Proteins near BAM1D-TurboID versus a plasma-membrane TurboID control in maize shoot apices

Shoot apices with their surrounding immature leaves were taken from two-week-old maize plants carrying either the CLAVATA-related receptor kinase BARELY ANY MERISTEM1D (BAM1D) or the small plasma-membrane protein LTI6A fused to TurboID. The apices were soaked in biotin for two hours. TurboID is an engineered biotin ligase that tags proteins within a few nanometres of its fusion partner, and the tagged proteins were captured on streptavidin beads. Comparing against the LTI6A fusion separates proteins near BAM1D from those labelled by any membrane-anchored TurboID.

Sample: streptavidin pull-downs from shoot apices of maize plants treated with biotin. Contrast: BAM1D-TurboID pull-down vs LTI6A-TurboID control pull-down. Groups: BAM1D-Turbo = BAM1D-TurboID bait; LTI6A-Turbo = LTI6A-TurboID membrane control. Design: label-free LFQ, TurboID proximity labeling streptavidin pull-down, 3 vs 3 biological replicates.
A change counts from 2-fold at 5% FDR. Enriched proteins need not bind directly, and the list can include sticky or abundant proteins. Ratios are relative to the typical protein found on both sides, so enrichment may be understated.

Of 2580 proteins tested, 66 were enriched.

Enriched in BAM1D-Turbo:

| gene | protein name | fold | q |
| --- | --- | --- | --- |
| LOC100194194 | Calcium-binding EF hand family protein | 10× | 1e-06 |
| LOC103639543 | Calcium-binding EF hand family protein | 8.6× | 5e-07 |
| LOC103637681 | Dynamin-related protein 1E | 5.8× | 2e-06 |
| ZEAMMB73_Zm00001d034055 | non-specific serine/threonine protein kinase | 5.7× | 1e-06 |
| LOC100193029 | Calcium-binding EF hand family protein | 4.5× | 6e-06 |
| ZEAMMB73_Zm00001d018246 | Kinesin-like protein | 4.5× | 3e-05 |
| ZEAMMB73_Zm00001d037728 | Protein kinase superfamily protein | 4.4× | 2e-06 |
| LOC100286124 | dynamin GTPase | 4.2× | 9e-06 |
| A0A804PTG0 | Dirigent protein | 4.1× | 0.0002 |
| LOC103635310 | Dynamin-related protein 5A | 4.1× | 5e-06 |
| ZEAMMB73_Zm00001d016640 | Ribonuclease | 4× | 0.0009 |
| ZEAMMB73_Zm00001d024416 | MHD domain-containing protein | 3.9× | 0.0002 |
| LOC100285412 | Dynamin-related protein 5A | 3.9× | 3e-05 |
| ZEAMMB73_Zm00001d031487 | SBP-transcription factor16 | 3.8× | 6e-05 |
| LOC100279272 | Protein kinase domain-containing protein | 3.7× | 2e-05 |
| ZEAMMB73_Zm00001d017979 | dynamin GTPase | 3.7× | 1e-05 |
| LOC103637796 | dynamin GTPase | 3.6× | 1e-05 |
| LOC100502041 | Dirigent protein | 3.6× | 0.0005 |
| LOC100280709 | Dynamin-related protein 1C | 3.4× | 1e-05 |
| ZEAMMB73_Zm00001d028482 | Patatin | 3.4× | 0.0002 |
| ZEAMMB73_Zm00001d035773 | Uncharacterized protein | 3.1× | 0.0002 |
| LOC100384565 | Hydroxyproline-rich glycoprotein family protein | 3× | 0.001 |
| LOC103640871 | RING-type E3 ubiquitin transferase | 3× | 0.0007 |
| A0A804QCU9 | non-specific serine/threonine protein kinase | 2.9× | 0.001 |
| ZEAMMB73_Zm00001d033798 | Protein kinase superfamily protein | 2.9× | 8e-05 |
| LOC103644083 | non-specific serine/threonine protein kinase | 2.6× | 0.002 |
| A0A804QMS1 | ENTH domain-containing protein | 2.5× | 0.001 |
| LOC103644350 | COP1-interacting protein-related | 2.4× | 0.003 |
| LOC100193562 | Protein kinase superfamily protein | 2.4× | 0.001 |
| ZEAMMB73_Zm00001d025206 | Exocyst subunit Exo70 family protein | 2.4× | 0.002 |
| ZEAMMB73_Zm00001d034278 | Protein JASON | 2.3× | 0.001 |
| ZEAMMB73_Zm00001d026051 | BTB/POZ domain-containing protein | 2.3× | 0.004 |
| LOC100273945 | 26S protease regulatory subunit S10B homolog B | 2.2× | 0.007 |
| LOC541849 | glutathione transferase | 2.2× | 0.008 |
| ZEAMMB73_Zm00001d037120 | Mechanosensitive ion channel protein | 2.2× | 0.007 |
| LOC100193917 | BP28 C-terminal domain-containing protein | 2.2× | 0.002 |
| ZEAMMB73_Zm00001d039120 | Auxin-like 1 protein | 2.1× | 0.007 |
| LOC100285100 | Patellin-6 | 2.1× | 0.004 |
| LOC100285053 | Phenazine biosynthesis PhzC/PhzF protein | 2.1× | 0.006 |
| LOC100277584 | WEB family protein | 2.1× | 0.003 |
| LOC103634962 | Protein SCAR | 2.1× | 0.002 |
| LOC103648775 | Cleavage and polyadenylation specificity factor subunit 1 | 2.1× | 0.02 |
| ZEAMMB73_Zm00001d019034 | Thioredoxin | 2.1× | 0.009 |
| ZEAMMB73_Zm00001d013654 | C2 calcium/lipid-binding plant phosphoribosyltransferase family protein | 2.1× | 0.002 |
| LOC103652124 | Kinesin motor domain-containing protein | 2.1× | 0.003 |
| LOC100382088 | Putative clathrin assembly protein | 2× | 0.005 |
| ZEAMMB73_Zm00001d040109 | Uncharacterized protein | 2× | 0.01 |

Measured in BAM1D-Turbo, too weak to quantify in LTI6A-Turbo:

| symbol | protein | replicates detected |
| --- | --- | --- |
| LOC100285153 | Dynamin-related protein 1C | 3/3 |
| LOC100280585 | Guanine nucleotide-binding protein beta subunit-like protein | 3/3 |
| LOC100276342 | Uncharacterized protein | 3/3 |
| LOC100284953 | Galactokinase | 3/3 |
| LOC100283333 | MFP1 attachment factor 1 | 3/3 |
| ZEAMMB73_Zm00001d051839 | ARM repeat superfamily protein | 3/3 |
| ZEAMMB73_Zm00001d009548 | Hydroxyproline-rich glycoprotein family protein | 3/3 |
| A0A804UIB0 | Serine/threonine-protein phosphatase 2A activator | 3/3 |
| LOC100283933 | dTMP kinase | 3/3 |
| ZEAMMB73_Zm00001d014159 | Protein NETWORKED 1A | 3/3 |
| LOC100191507 | WPP domain-containing protein | 3/3 |
| LOC103629877 | Calcium-binding EF hand family protein | 3/3 |
| LOC100282799 | ADP-ribosylation factor-like protein 2 | 3/3 |
| LOC100274341 | Acetolactate synthase | 3/3 |
| LOC100192879 | 26S proteasome non-ATPase regulatory subunit 8 | 3/3 |
| ZEAMMB73_Zm00001d005590 | Nucleobase-ascorbate transporter 2 | 3/3 |
| LOC100383498 | beta-ketoacyl-[acyl-carrier-protein] synthase I | 3/3 |
| ZEAMMB73_Zm00001d017823 | Thioredoxin reductase | 3/3 |
| LOC100192501 | 3-ketoacyl-CoA thiolase 2 peroxisomal | 3/3 |

Proteins enriched near BAM1D include several dynamin-related proteins (DRP1C, DRP1E, DRP5A), EF-hand calcium-binding proteins, a clathrin assembly protein and an ENTH-domain protein, which point to the endocytic machinery around the receptor. Several protein kinases are also enriched. The two fusions may be expressed at different levels, and that could shift some ratios.